**TG 12:0_36:3**

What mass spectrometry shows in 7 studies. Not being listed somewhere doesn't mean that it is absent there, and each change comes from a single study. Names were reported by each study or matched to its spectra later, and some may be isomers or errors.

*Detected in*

• blood plasma (Homo sapiens) | 3 studies
• blood serum (Homo sapiens) | 1 study
• umbilical cord blood plasma (Homo sapiens) | 1 study
• bone marrow-derived macrophages (Mus musculus) | 1 study
• white adipose tissue (Myotis lucifugus) | 1 study

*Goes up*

• TLR9 ligand (48 h) vs untreated — bone marrow-derived macrophages from male C57BL/6J mice — quantified only in TLR9 (n=4)
• TLR2 ligand (48 h) vs no ligand, both preloaded with acetylated LDL — bone marrow-derived macrophages from male C57BL/6J mice — 1.6x (n=4)
• TLR3 ligand (48 h) vs no ligand, both preloaded with acetylated LDL — bone marrow-derived macrophages from male C57BL/6J mice — 6.3x (n=4)
• TLR4 ligand (48 h) vs no ligand, both preloaded with acetylated LDL — bone marrow-derived macrophages from male C57BL/6J mice — 34x (n=4); this study has 2 more such comparisons
• TLR9 ligand (24 h) vs untreated — bone marrow-derived macrophages differentiated in culture from C57BL/6J mice — 1.6x (n=4)
• TLR2 ligand (48 h) vs untreated — bone marrow-derived macrophages differentiated in culture from C57BL/6J mice — 2x (n=4)
• TLR4 ligand (48 h) vs untreated — bone marrow-derived macrophages differentiated in culture from C57BL/6J mice — 2.5x (n=4)
• TLR7 ligand (48 h) vs untreated — bone marrow-derived macrophages differentiated in culture from C57BL/6J mice — 3x (n=4)
• TLR9 ligand (48 h) vs untreated — bone marrow-derived macrophages differentiated in culture from C57BL/6J mice — 3.1x (n=4)